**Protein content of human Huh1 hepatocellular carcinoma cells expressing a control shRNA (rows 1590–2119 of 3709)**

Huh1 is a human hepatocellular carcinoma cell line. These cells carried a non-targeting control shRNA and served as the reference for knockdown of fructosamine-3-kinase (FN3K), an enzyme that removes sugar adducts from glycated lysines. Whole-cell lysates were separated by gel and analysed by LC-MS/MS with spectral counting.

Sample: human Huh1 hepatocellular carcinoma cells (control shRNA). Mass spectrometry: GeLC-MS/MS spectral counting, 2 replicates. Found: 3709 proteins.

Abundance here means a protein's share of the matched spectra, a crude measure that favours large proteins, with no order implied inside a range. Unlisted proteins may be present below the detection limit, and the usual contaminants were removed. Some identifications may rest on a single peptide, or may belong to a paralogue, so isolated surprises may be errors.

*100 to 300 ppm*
* Protein AATF (AATF)
* Iron-sulfur clusters transporter ABCB7, mitochondrial (ABCB7)
* Putative protein-lysine deacylase ABHD14B (ABHD14B)
* 3-ketoacyl-CoA thiolase, peroxisomal (ACAA1)
* Peroxisomal acyl-coenzyme A oxidase 1 (ACOX1)
* Actin-like protein 6A (ACTL6A)
* Activity-dependent neuroprotector homeobox protein (ADNP)
* Proteasomal ubiquitin receptor ADRM1 (ADRM1)
* Arf-GAP domain and FG repeat-containing protein 1 (AGFG1)
* Agmatinase, mitochondrial (AGMAT)
* 1-acyl-sn-glycerol-3-phosphate acyltransferase beta (AGPAT2)
* Alkyldihydroxyacetonephosphate synthase, peroxisomal (AGPS)
* Aldehyde dehydrogenase family 16 member A1 (ALDH16A1)
* Retinal dehydrogenase 2 (ALDH1A2)
* Delta-1-pyrroline-5-carboxylate dehydrogenase, mitochondrial (ALDH4A1)
* AMP deaminase 2 (AMPD2)
* Anaphase-promoting complex subunit 5 (ANAPC5)
* AP-2 complex subunit mu (AP2M1)
* Apolipoprotein E (APOE)
* Apolipoprotein L2 (APOL2)
* ADP-ribosylation factor 6 (ARF6)
* Brefeldin A-inhibited guanine nucleotide-exchange protein 1 (ARFGEF1)
* Rho GTPase-activating protein 35 (ARHGAP35)
* Rho guanine nucleotide exchange factor 1 (ARHGEF1)
* Actin-related protein 2/3 complex subunit 3 (ARPC3)
* ASNA1
* Argininosuccinate synthase (ASS1)
* ATPase family AAA domain-containing protein 3C (ATAD3C)
* Serine-protein kinase ATM (ATM)
* V-type proton ATPase subunit B, brain isoform (ATP6V1B2)
* V-type proton ATPase subunit C 1 (ATP6V1C1)
* V-type proton ATPase subunit E 1 (ATP6V1E1)
* Ataxin-10 (ATXN10)
* Ataxin-2-like protein (ATXN2L)
* Branched-chain-amino-acid aminotransferase, mitochondrial (BCAT2)
* BRCA2 and CDKN1A-interacting protein (BCCIP)
* Bcl-2-like protein 13 (BCL2L13)
* ES1 protein homolog, mitochondrial (C21orf33)
* Calmodulin-1 (CALM1)
* Calumenin (CALU)
* Cullin-associated NEDD8-dissociated protein 2 (CAND2)
* F-actin-capping protein subunit alpha-2 (CAPZA2)
* Histone-arginine methyltransferase CARM1 (CARM1)
* Coiled-coil and C2 domain-containing protein 1A (CC2D1A)
* Coiled-coil domain-containing protein 6 (CCDC6)
* T-complex protein 1 subunit zeta-2 (CCT6B)
* Cyclin-dependent kinase 11A (CDK11A)
* Cyclin-dependent kinase 12 (CDK12)
* Cyclin-dependent kinase 2 (CDK2)
* Cyclin-dependent kinase 5 (CDK5)
* MICOS complex subunit MIC19 (CHCHD3)
* Chromodomain-helicase-DNA-binding protein 1-like (CHD1L)
* Chromodomain-helicase-DNA-binding protein 8 (CHD8)
* CLIP-associating protein 1 (CLASP1)
* Mitochondrial disaggregase (CLPB)
* Putative lipid scramblase CLPTM1 (CLPTM1)
* Calponin-2 (CNN2)
* Bifunctional coenzyme A synthase (COASY)
* Procollagen galactosyltransferase 1 (COLGALT1)
* COP9 signalosome complex subunit 3 (COPS3)
* Cytochrome c oxidase subunit 5A, mitochondrial (COX5A)
* Cytochrome c oxidase subunit 5B, mitochondrial (COX5B)
* Serine/threonine-protein phosphatase CPPED1 (CPPED1)
* Cleavage and polyadenylation specificity factor subunit 3 (CPSF3)
* Cleavage and polyadenylation specificity factor subunit 7 (CPSF7)
* Casein kinase II subunit alpha 3 (CSNK2A3)
* Casein kinase II subunit beta (CSNK2B)
* Cystatin-B (CSTB)
* Cleavage stimulation factor subunit 2 tau variant (CSTF2T)
* Cathepsin B (CTSB)
* Cytochrome b5 type B (CYB5B)
* Lanosterol 14-alpha demethylase (CYP51A1)
* DAZ-associated protein 1 (DAZAP1)
* Acyl-CoA-binding protein (DBI)
* Drebrin (DBN1)
* m7GpppX diphosphatase (DCPS)
* Dynactin subunit 2 (DCTN2)
* L-xylulose reductase (DCXR)
* N(G),N(G)-dimethylarginine dimethylaminohydrolase 1 (DDAH1)
* ATP-dependent RNA helicase DDX19B (DDX19B)
* Probable ATP-dependent RNA helicase DDX20 (DDX20)
* DNA fragmentation factor subunit alpha (DFFA)
* Pre-mRNA-splicing factor ATP-dependent RNA helicase PRP16 (DHX38)
* Digestive organ expansion factor homolog (DIEXF)
* Disks large homolog 1 (DLG1)
* DnaJ homolog subfamily A member 3, mitochondrial (DNAJA3)
* DnaJ homolog subfamily B member 1 (DNAJB1)
* DnaJ homolog subfamily B member 11 (DNAJB11)
* DnaJ homolog subfamily B member 4 (DNAJB4)
* DnaJ homolog subfamily C member 10 (DNAJC10)
* 5-hydroxymethyl-dUMP N-hydrolase (DNPH1)
* tRNA-dihydrouridine(47) synthase [NAD(P)(+)]-like (DUS3L)
* Dual specificity protein phosphatase 3 (DUSP3)
* Deoxyuridine 5'-triphosphate nucleotidohydrolase, mitochondrial (DUT)
* Enoyl-CoA delta isomerase 1, mitochondrial (ECI1)
* Endothelial differentiation-related factor 1 (EDF1)
* Eukaryotic translation initiation factor 1 (EIF1)
* Eukaryotic translation initiation factor 1A, X-chromosomal (EIF1AX)
* Translation initiation factor eIF2B subunit epsilon (EIF2B5)
* Eukaryotic translation initiation factor 3 subunit J (EIF3J)
* Eukaryotic translation initiation factor 4H (EIF4H)
* Elongin-C (ELOC)
* Emerin (EMD)
* Protein 4.1 (EPB41)
* Endoplasmic reticulum aminopeptidase 1 (ERAP1)
* Erlin-1 (ERLIN1)
* Exosome complex component 10 (EXOSC10)
* Junctional adhesion molecule A (F11R)
* FAS-associated factor 1 (FAF1)
* Oxaloacetate tautomerase FAHD2A, mitochondrial (FAHD2A)
* Protein FAM162A (FAM162A)
* Protein FAM91A1 (FAM91A1)
* Protein FAM98B (FAM98B)
* Fanconi anemia group D2 protein (FANCD2)
* Farnesyl pyrophosphate synthase (FDPS)
* FK506-binding protein 15 (FKBP15)
* Peptidyl-prolyl cis-trans isomerase FKBP5 (FKBP5)
* Ferritin light chain (FTL)
* pre-rRNA 2'-O-ribose RNA methyltransferase FTSJ3 (FTSJ3)
* RNA-binding protein FXR2 (FXR2)
* Grancalcin (GCA)
* Golgi to ER traffic protein 4 homolog (GET4)
* Ribosome-releasing factor 2, mitochondrial (GFM2)
* Glutamine--fructose-6-phosphate aminotransferase [isomerizing] 2 (GFPT2)
* Growth hormone-inducible transmembrane protein (GHITM)
* Beta-galactosidase (GLB1)
* Golgi apparatus protein 1 (GLG1)
* Guanine nucleotide-binding protein subunit alpha-13 (GNA13)
* Guanine nucleotide-binding protein subunit beta-4 (GNB4)
* Golgi membrane protein 1 (GOLM1)
* Growth factor receptor-bound protein 2 (GRB2)
* Gelsolin (GSN)
* Nucleolar GTP-binding protein 1 (GTPBP4)
* Hepatoma-derived growth factor-related protein 2 (HDGFL2)
* Haloacid dehalogenase-like hydrolase domain-containing 5 (HDHD5)
* E3 ubiquitin-protein ligase HECTD3 (HECTD3)
* Lymphoid-specific helicase (HELLS)
* Huntingtin-interacting protein 1 (HIP1)
* HLA class I histocompatibility antigen, C alpha chain (HLA-C)
* Helicase-like transcription factor (HLTF)
* High mobility group protein B1-like 1 (HMGB1P1)
* Hydroxymethylglutaryl-CoA synthase, cytoplasmic (HMGCS1)
* Heme oxygenase 2 (HMOX2)
* Heterogeneous nuclear ribonucleoprotein H3 (HNRNPH3)
* Heterochromatin protein 1-binding protein 3 (HP1BP3)
* Hippocalcin-like protein 1 (HPCAL1)
* Intercellular adhesion molecule 1 (ICAM1)
* Isocitrate dehydrogenase [NAD] subunit beta, mitochondrial (IDH3B)
* Isopentenyl-diphosphate Delta-isomerase 1 (IDI1)
* Insulin-like growth factor 2 mRNA-binding protein 2 (IGF2BP2)
* Interleukin-18 (IL18)
* Acetolactate synthase-like protein (ILVBL)
* Immunity-related GTPase family Q protein (IRGQ)
* Isochorismatase domain-containing protein 1 (ISOC1)
* Integrin alpha-6 (ITGA6)
* Kelch-like ECH-associated protein 1 (KEAP1)
* Chromosome-associated kinesin KIF4A (KIF4A)
* Kinesin heavy chain isoform 5A (KIF5A)
* KIF-binding protein (KIFBP)
* Kinesin light chain 2 (KLC2)
* Lysosome-associated membrane glycoprotein 1 (LAMP1)
* Ribosomal biogenesis protein LAS1L (LAS1L)
* Galectin-1 (LGALS1)
* Protein lin-7 homolog A (LIN7A)
* Protein ERGIC-53 (LMAN1)
* Vesicular integral-membrane protein VIP36 (LMAN2)
* Lipopolysaccharide-responsive and beige-like anchor protein (LRBA)
* Leucine-rich repeat-containing protein 40 (LRRC40)
* E3 ubiquitin-protein ligase LRSAM1 (LRSAM1)
* Lanosterol synthase (LSS)
* Putative RNA-binding protein Luc7-like 1 (LUC7L)
* Acyl-protein thioesterase 1 (LYPLA1)
* Acyl-protein thioesterase 2 (LYPLA2)
* Mitotic spindle assembly checkpoint protein MAD1 (MAD1L1)
* Endoplasmic reticulum mannosyl-oligosaccharide 1,2-alpha-mannosidase (MAN1B1)
* Methionine adenosyltransferase 2 subunit beta (MAT2B)
* Mini-chromosome maintenance complex-binding protein (MCMBP)
* Malignant T-cell-amplified sequence 1 (MCTS1)
* Calcium uniporter protein, mitochondrial (MCU)
* Mediator of DNA damage checkpoint protein 1 (MDC1)
* Protein MEMO1 (MEMO1)
* tRNA (guanine-N(7)-)-methyltransferase (METTL1)
* Glutathione S-transferase 3, mitochondrial (MGST3)
* Mid1-interacting protein 1 (MID1IP1)
* Macrophage migration inhibitory factor (MIF)
* Methylmalonyl-CoA mutase, mitochondrial (MMUT)
* Mitochondrial pyruvate carrier 2 (MPC2)
* Large ribosomal subunit protein bL28m (MRPL28)
* Large ribosomal subunit protein uL29m (MRPL47)
* Small ribosomal subunit protein mS26 (MRPS26)
* Small ribosomal subunit protein mS27 (MRPS27)
* Small ribosomal subunit protein mS34 (MRPS34)
* Small ribosomal subunit protein uS7m (MRPS7)
* mRNA turnover protein 4 homolog (MRTO4)
* Cytochrome c oxidase subunit 2 (MT-CO2)
* Myotubularin (MTM1)
* Metaxin-2 (MTX2)
* Myosin regulatory light polypeptide 9 (MYL9)
* N-acetylneuraminate-9-phosphate synthase (NANS)
* Protein NDRG3 (NDRG3)
* Mimitin, mitochondrial (NDUFAF2)
* NADH dehydrogenase [ubiquinone] 1 beta subcomplex subunit 10 (NDUFB10)
* NADH dehydrogenase [ubiquinone] flavoprotein 1, mitochondrial (NDUFV1)
* Nipped-B-like protein (NIPBL)
* Deaminated glutathione amidase (NIT1)
* NF-kappa-B-repressing factor (NKRF)
* Nucleoside diphosphate kinase 3 (NME3)
* Nucleolar complex protein 3 homolog (NOC3L)
* Nucleolar complex protein 4 homolog (NOC4L)
* Nucleolar and coiled-body phosphoprotein 1 (NOLC1)
* Nucleolar protein 14 (NOP14)
* Nucleolar protein 9 (NOP9)
* Nucleoplasmin-3 (NPM3)
* Sterol-4-alpha-carboxylate 3-dehydrogenase, decarboxylating (NSDHL)
* NSFL1 cofactor p47 (NSFL1C)
* 5'-nucleotidase (NT5E)
* N-terminal Xaa-Pro-Lys N-methyltransferase 1 (NTMT1)
* OCIA domain-containing protein 1 (OCIAD1)
* 2-oxoglutarate dehydrogenase-like, mitochondrial (OGDHL)
* Opioid growth factor receptor (OGFR)
* Oxysterol-binding protein-related protein 8 (OSBPL8)
* Oxysterol-binding protein-related protein 9 (OSBPL9)
* OTU domain-containing protein 7B (OTUD7B)
* Serine/threonine-protein kinase OSR1 (OXSR1)
* Prolyl 3-hydroxylase 1 (P3H1)
* Prolyl 4-hydroxylase subunit alpha-1 (P4HA1)
* Protein kinase C and casein kinase substrate in neurons protein 2 (PACSIN2)
* Platelet-activating factor acetylhydrolase IB subunit alpha2 (PAFAH1B2)
* Platelet-activating factor acetylhydrolase IB subunit alpha1 (PAFAH1B3)
* Protein polybromo-1 (PBRM1)
* Prenylcysteine oxidase 1 (PCYOX1)
* Choline-phosphate cytidylyltransferase A (PCYT1A)
* Programmed cell death protein 5 (PDCD5)
* Pyridoxal-dependent decarboxylase domain-containing protein 1 (PDXDC1)
* Na(+)/H(+) exchange regulatory cofactor NHE-RF3 (PDZK1)
* Pescadillo homolog (PES1)
* Phosphoglycerate mutase 2 (PGAM2)
* 6-phosphogluconolactonase (PGLS)
* Phosphoacetylglucosamine mutase (PGM3)
* Phosphorylase b kinase regulatory subunit beta (PHKB)
* 14 kDa phosphohistidine phosphatase (PHPT1)
* GPI-anchor transamidase component PIGS (PIGS)
* GPI-anchor transamidase component PIGT (PIGT)
* Peptidyl-prolyl cis-trans isomerase NIMA-interacting 1 (PIN1)
* Phospholipase A-2-activating protein (PLAA)
* Pyridoxal phosphate homeostasis protein (PLPBP)
* Pyridoxine-5'-phosphate oxidase (PNPO)
* Polymerase delta-interacting protein 2 (POLDIP2)
* DNA-directed RNA polymerase III subunit RPC1 (POLR3A)
* Amidophosphoribosyltransferase (PPAT)
* Peptidyl-prolyl cis-trans isomerase H (PPIH)
* Inositol hexakisphosphate and diphosphoinositol-pentakisphosphate kinase 2 (PPIP5K2)
* Protein phosphatase 1 regulatory subunit 7 (PPP1R7)
* Serine/threonine-protein phosphatase 2A 55 kDa regulatory subunit B alpha isoform (PPP2R2A)
* cAMP-dependent protein kinase type I-alpha regulatory subunit (PRKAR1A)
* Protein kinase C delta type (PRKCD)
* U4/U6 small nuclear ribonucleoprotein Prp31 (PRPF31)
* U4/U6 small nuclear ribonucleoprotein Prp4 (PRPF4)
* Phosphoribosyl pyrophosphate synthase-associated protein 2 (PRPSAP2)
* Pyrroline-5-carboxylate reductase 1, mitochondrial (PYCR1)
* Pyrroline-5-carboxylate reductase 2 (PYCR2)
* Glycogen phosphorylase, muscle form (PYGM)
* Sulfhydryl oxidase 2 (QSOX2)
* Ras-related protein Rab-2B (RAB2B)
* Ras-related protein Rab-3B (RAB3B)
* Ras-related protein Rab-3D (RAB3D)
* Ras-related protein Rab-4A (RAB4A)
* Ras-related protein Rab-5A (RAB5A)
* Ras-related protein Rab-5B (RAB5B)
* Rab GTPase-activating protein 1 (RABGAP1)
* Ras-associated and pleckstrin homology domains-containing protein 1 (RAPH1)
* Ribonucleoprotein PTB-binding 1 (RAVER1)
* RNA-binding protein 10 (RBM10)
* RNA-binding protein 47 (RBM47)
* RNA-binding protein 4B (RBM4B)
* RNA-binding protein 8A (RBM8A)
* Regulator of chromosome condensation (RCC1)
* Reticulocalbin-1 (RCN1)
* Receptor expression-enhancing protein 5 (REEP5)
* Protein RER1 (RER1)
* Replication factor C subunit 2 (RFC2)
* Replication factor C subunit 3 (RFC3)
* Replication factor C subunit 4 (RFC4)
* Replication factor C subunit 5 (RFC5)
* GTP-binding protein Rheb (RHEB)
* Rapamycin-insensitive companion of mTOR (RICTOR)
* Regulator of microtubule dynamics protein 3 (RMDN3)
* RNA-binding protein RO60 (RO60)
* RNA polymerase II-associated protein 3 (RPAP3)
* Large ribosomal subunit protein eL31 (RPL31)
* Large ribosomal subunit protein uL29 (RPL35)
* Large ribosomal subunit protein eL33 (RPL35A)
* Ribonuclease P protein subunit p30 (RPP30)
* Regulation of nuclear pre-mRNA domain-containing protein 2 (RPRD2)
* Small ribosomal subunit protein uS10 (RPS20)
* Ribosomal protein eS27-like (RPS27L)
* Ras-related protein R-Ras2 (RRAS2)
* Ras suppressor protein 1 (RSU1)
* RNA polymerase-associated protein RTF1 homolog (RTF1)
* Reticulon-3 (RTN3)
* Protein S100-A11 (S100A11)
* Protein S100-A6 (S100A6)
* Phosphatidylinositol-3-phosphatase SAC1 (SACM1L)
* SAP domain-containing ribonucleoprotein (SARNP)
* SR-related and CTD-associated factor 8 (SCAF8)
* Signal peptidase complex catalytic subunit SEC11A (SEC11A)
* Methanethiol oxidase (SELENBP1)
* Septin-6 (SEPTIN6)
* Splicing factor 3B subunit 6 (SF3B6)
* Small glutamine-rich tetratricopeptide repeat-containing protein alpha (SGTA)
* Adapter SH3BGRL (SH3BGRL)
* Endophilin-A2 (SH3GL1)
* Long-chain fatty acid transport protein 4 (SLC27A4)
* U2 small nuclear ribonucleoprotein B'' (SNRPB2)
* Sorting nexin-3 (SNX3)
* Serine/arginine-rich splicing factor 4 (SRSF4)
* Sulfiredoxin-1 (SRXN1)
* Cohesin subunit SA-1 (STAG1)
* Double-stranded RNA-binding protein Staufen homolog 1 (STAU1)
* Stromal interaction molecule 1 (STIM1)
* Serine/threonine-protein kinase 26 (STK26)
* STE20/SPS1-related proline-alanine-rich protein kinase (STK39)
* Stathmin (STMN1)
* E3 ubiquitin-protein ligase CHIP (STUB1)
* Inactive C-alpha-formylglycine-generating enzyme 2 (SUMF2)
* Threonine--tRNA ligase, mitochondrial (TARS2)
* Serine/threonine-protein kinase TBK1 (TBK1)
* Transducin beta-like protein 3 (TBL3)
* Protein TFG (TFG)
* Protein THEM6 (THEM6)
* Nucleolysin TIAR (TIAL1)
* Mitochondrial import inner membrane translocase subunit TIM50 (TIMM50)
* Transmembrane emp24 domain-containing protein 9 (TMED9)
* Transmembrane protein 214 (TMEM214)
* Transmembrane protein 43 (TMEM43)
* Protein O-mannosyl-transferase TMTC3 (TMTC3)
* Quinone oxidoreductase PIG3 (TP53I3)
* Tripeptidyl-peptidase 1 (TPP1)
* Transformer-2 protein homolog beta (TRA2B)
* Trafficking protein particle complex subunit 3 (TRAPPC3)
* Transcription intermediary factor 1-alpha (TRIM24)
* TELO2-interacting protein 1 homolog (TTI1)
* Gamma-tubulin complex component 2 (TUBGCP2)
* UDP-N-acetylhexosamine pyrophosphorylase (UAP1)
* NEDD8-activating enzyme E1 catalytic subunit (UBA3)
* NEDD8-conjugating enzyme Ubc12 (UBE2M)
* Ubiquitin-conjugating enzyme E2 N (UBE2N)
* UBX domain-containing protein 1 (UBXN1)
* Ubiquitin carboxyl-terminal hydrolase isozyme L1 (UCHL1)
* Ubiquitin carboxyl-terminal hydrolase isozyme L3 (UCHL3)
* Ubiquitin carboxyl-terminal hydrolase isozyme L5 (UCHL5)
* Uridine-cytidine kinase 2 (UCK2)
* UDP-glucuronosyltransferase 2B7 (UGT2B7)
* Cytochrome b-c1 complex subunit 7 (UQCRB)
* Ubiquitin carboxyl-terminal hydrolase 10 (USP10)
* Vesicle-associated membrane protein 3 (VAMP3)
* Vasodilator-stimulated phosphoprotein (VASP)
* Vacuolar protein sorting-associated protein 29 (VPS29)
* Syndetin (VPS50)
* Vacuolar protein sorting-associated protein 51 homolog (VPS51)
* WW domain-binding protein 11 (WBP11)
* WD repeat-containing protein 36 (WDR36)
* WD repeat-containing protein 61 (WDR61)
* Pre-mRNA-splicing factor SYF1 (XAB2)
* Tyrosine-protein kinase Yes (YES1)
* 3'-5' RNA helicase YTHDC2 (YTHDC2)

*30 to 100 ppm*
* Multidrug resistance-associated protein 1 (ABCC1)
* ATP-binding cassette sub-family C member 3 (ABCC3)
* ATP-binding cassette sub-family F member 3 (ABCF3)
* Palmitoyl-protein thioesterase ABHD10, mitochondrial (ABHD10)
* sn-1-specific diacylglycerol lipase ABHD11 (ABHD11)
* Beta-centractin (ACTR1B)
* Acireductone dioxygenase (ADI1)
* Succinate-semialdehyde dehydrogenase, mitochondrial (ALDH5A1)
* Anaphase-promoting complex subunit 7 (ANAPC7)
* Rho GTPase-activating protein 1 (ARHGAP1)
* Damage-control phosphatase ARMT1 (ARMT1)
* Activating signal cointegrator 1 complex subunit 3 (ASCC3)
* ATPase family AAA domain-containing protein 2 (ATAD2)
* Sodium/potassium-transporting ATPase subunit beta-1 (ATP1B1)
* Protein BUD31 homolog (BUD31)
* Carbonic anhydrase 12 (CA12)
* Calpain-2 catalytic subunit (CAPN2)
* Protein CDV3 homolog (CDV3)
* CDGSH iron-sulfur domain-containing protein 2 (CISD2)
* Cap-specific mRNA (nucleoside-2'-O-)-methyltransferase 1 (CMTR1)
* Conserved oligomeric Golgi complex subunit 3 (COG3)
* Catechol O-methyltransferase (COMT)
* COP9 signalosome complex subunit 5 (COPS5)
* COP9 signalosome complex subunit 6 (COPS6)
* Casein kinase II subunit alpha' (CSNK2A2)
* Cleavage stimulation factor subunit 1 (CSTF1)
* Probable ATP-dependent RNA helicase DDX52 (DDX52)
* Dehydrogenase/reductase SDR family member 7B (DHRS7B)
* Dynein axonemal assembly factor 5 (DNAAF5)
* DnaJ homolog subfamily C member 11 (DNAJC11)
* DnaJ homolog subfamily C member 9 (DNAJC9)
* Dipeptidyl peptidase 9 (DPP9)
* Dual specificity protein phosphatase 23 (DUSP23)
* EF-hand domain-containing protein D2 (EFHD2)
* Interferon-induced, double-stranded RNA-activated protein kinase (EIF2AK2)
* Translation initiation factor eIF2B subunit delta (EIF2B4)
* Epidermal growth factor receptor kinase substrate 8-like protein 3 (EPS8L3)
* Extended synaptotagmin-2 (ESYT2)
* Exocyst complex component 2 (EXOC2)
* Exocyst complex component 7 (EXOC7)
* Oxaloacetate tautomerase FAHD1, mitochondrial (FAHD1)
* Protein FAM3C (FAM3C)
* Protein FAM50A (FAM50A)
* Protein FAM98A (FAM98A)
* FAST kinase domain-containing protein 5, mitochondrial (FASTKD5)
* Flotillin-1 (FLOT1)
* Gamma-glutamyl hydrolase (GGH)
* Glomulin (GLMN)
* Mannose-1-phosphate guanylyltransferase regulatory subunit alpha (GMPPA)
* Bifunctional UDP-N-acetylglucosamine 2-epimerase/N-acetylmannosamine kinase (GNE)
* Glucosamine-6-phosphate deaminase 2 (GNPDA2)
* COP9 signalosome complex subunit 1 (GPS1)
* GRIP1-associated protein 1 (GRIPAP1)
* G-rich sequence factor 1 (GRSF1)
* Glutathione S-transferase Mu 2 (GSTM2)
* General transcription factor 3C polypeptide 5 (GTF3C5)
* Histone H1.0 (H1-0)
* Histidine--tRNA ligase, mitochondrial (HARS2)
* Probable E3 ubiquitin-protein ligase HERC4 (HERC4)
* Protein Hook homolog 3 (HOOK3)
* Heat shock 70 kDa protein 14 (HSPA14)
* Hsp70-binding protein 1 (HSPBP1)
* 17S U2 SnRNP complex component HTATSF1 (HTATSF1)
* Huntingtin (HTT)
* Integrin-linked kinase-associated serine/threonine phosphatase 2C (ILKAP)
* Isochorismatase domain-containing protein 2 (ISOC2)
* IST1 homolog (IST1)
* Integrin alpha-5 (ITGA5)
* Uncharacterized protein KIAA2013 (KIAA2013)
* Kinesin-like protein KIF1B (KIF1B)
* Kinesin-like protein KIF2A (KIF2A)
* Ladinin-1 (LAD1)
* Leucine--tRNA ligase, mitochondrial (LARS2)
* LIM domain only protein 7 (LMO7)
* Mannosyl-oligosaccharide 1,2-alpha-mannosidase IA (MAN1A1)
* Methyltransferase-like protein 7B (METTL7B)
* Methylthioribose-1-phosphate isomerase (MRI1)
* Large ribosomal subunit protein uL1m (MRPL1)
* Large ribosomal subunit protein bL19m (MRPL19)
* Small ribosomal subunit protein mS22 (MRPS22)
* Small ribosomal subunit protein uS9m (MRPS9)
* MYG1 exonuclease (MYG1)
* N-alpha-acetyltransferase 16, NatA auxiliary subunit (NAA16)
* BOS complex subunit NCLN (NCLN)
* NADH dehydrogenase [ubiquinone] flavoprotein 2, mitochondrial (NDUFV2)
* Negative elongation factor B (NELFB)
* Nucleoside diphosphate kinase, mitochondrial (NME4)
* Cancer-related nucleoside-triphosphatase (NTPCR)
* Oxidized purine nucleoside triphosphate hydrolase (NUDT1)
* Nuclear pore complex protein Nup153 (NUP153)
* Polyadenylate-binding protein 1-like (PABPC1L)
* Serine/threonine-protein kinase PAK 3 (PAK3)
* Pericentriolar material 1 protein (PCM1)
* Pyridoxal kinase (PDXK)
* Serine/threonine-protein phosphatase PGAM5, mitochondrial (PGAM5)
* Phosphatidylinositol 4-kinase alpha (PI4KA)
* Phosphatidylinositol 4-phosphate 3-kinase C2 domain-containing subunit alpha (PIK3C2A)
* Plexin-B2 (PLXNB2)
* DNA polymerase alpha catalytic subunit (POLA1)
* DNA-directed RNA polymerases I, II, and III subunit RPABC1 (POLR2E)
* DNA-directed RNA polymerases I, II, and III subunit RPABC3 (POLR2H)
* DNA-directed RNA polymerase, mitochondrial (POLRMT)
* Peptidyl-prolyl cis-trans isomerase-like 1 (PPIL1)
* Peptidyl-prolyl cis-trans isomerase-like 4 (PPIL4)
* Protein phosphatase 1 regulatory subunit 12A (PPP1R12A)
* Serine/threonine-protein phosphatase 4 regulatory subunit 3A (PPP4R3A)
* Serine/threonine-protein phosphatase 6 regulatory subunit 1 (PPP6R1)
* Palmitoyl-protein thioesterase 1 (PPT1)
* U4/U6 small nuclear ribonucleoprotein Prp3 (PRPF3)
* Serine/threonine-protein kinase PRP4 homolog (PRPF4B)
* Ribose-phosphate pyrophosphokinase 3 (PRPS1L1)
* Phosphoribosyl pyrophosphate synthase-associated protein 1 (PRPSAP1)
* Polypyrimidine tract-binding protein 2 (PTBP2)
* Serine/threonine-protein phosphatase 2A activator (PTPA)
* Tyrosine-protein phosphatase non-receptor type 1 (PTPN1)
* Ras-related protein Rab-4B (RAB4B)
* Ras-related C3 botulinum toxin substrate 3 (RAC3)
* Ras-related protein Ral-B (RALB)
* Probable RNA-binding protein 19 (RBM19)
* Retinol dehydrogenase 11 (RDH11)
* Rho-related GTP-binding protein RhoG (RHOG)
* Large ribosomal subunit protein eL42 (RPL36A)
* Regulation of nuclear pre-mRNA domain-containing protein 1A (RPRD1A)
* Protein sel-1 homolog 1 (SEL1L)
* Septin-8 (SEPTIN8)
* Protein SETSIP (SETSIP)
* Splicing factor 3B subunit 4 (SF3B4)
* Solute carrier family 12 member 7 (SLC12A7)
* U5 small nuclear ribonucleoprotein 40 kDa protein (SNRNP40)
* NHP2-like protein 1 (SNU13)
* Sorting nexin-27 (SNX27)
* SPATS2-like protein (SPATS2L)
* Spectrin beta chain, erythrocytic (SPTB)
* SRSF protein kinase 1 (SRPK1)
* FACT complex subunit SSRP1 (SSRP1)
* Starch-binding domain-containing protein 1 (STBD1)
* Syntaxin-7 (STX7)
* Activated RNA polymerase II transcriptional coactivator p15 (SUB1)
* Synaptojanin-2-binding protein (SYNJ2BP)
* Ribosome quality control complex subunit TCF25 (TCF25)
* Telomere length regulation protein TEL2 homolog (TELO2)
* Testin (TES)
* THO complex subunit 1 (THOC1)
* THO complex subunit 5 (THOC5)
* Fructose-2,6-bisphosphatase TIGAR (TIGAR)
* Transmembrane 9 superfamily member 2 (TM9SF2)
* Tropomodulin-3 (TMOD3)
* Tensin-3 (TNS3)
* Tropomyosin beta chain (TPM2)
* Pachytene checkpoint protein 2 homolog (TRIP13)
* Titin (TTN)
* Twinfilin-2 (TWF2)
* Thioredoxin domain-containing protein 17 (TXNDC17)
* Nucleolar transcription factor 1 (UBTF)
* UBX domain-containing protein 4 (UBXN4)
* Protein VAC14 homolog (VAC14)
* Vesicle-associated membrane protein 7 (VAMP7)
* V-set and immunoglobulin domain-containing protein 10-like (VSIG10L)
* Actin nucleation-promoting factor WASL (WASL)
* WD repeat-containing protein 11 (WDR11)
* Ribosome biogenesis protein WDR12 (WDR12)
* WD repeat-containing protein 44 (WDR44)
* Zinc finger CCCH domain-containing protein 11A (ZC3H11A)
* Zinc finger CCCH domain-containing protein 4 (ZC3H4)